Title: LRP2 (Low-density lipoprotein receptor-related protein 2) in Macaca mulatta

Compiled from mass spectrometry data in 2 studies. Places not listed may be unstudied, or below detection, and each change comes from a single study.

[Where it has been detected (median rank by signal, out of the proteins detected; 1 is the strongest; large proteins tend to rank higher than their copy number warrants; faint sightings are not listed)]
  uterus [no. 310 of 4800 (1 study)]
  seminal plasma [no. 210 of 1600 (1 study)]
  ileocecum [no. 710 of 5300 (1 study)]
  duodenum [no. 930 of 5900 (1 study)]
  thyroid gland [no. 1000 of 5000 (1 study)]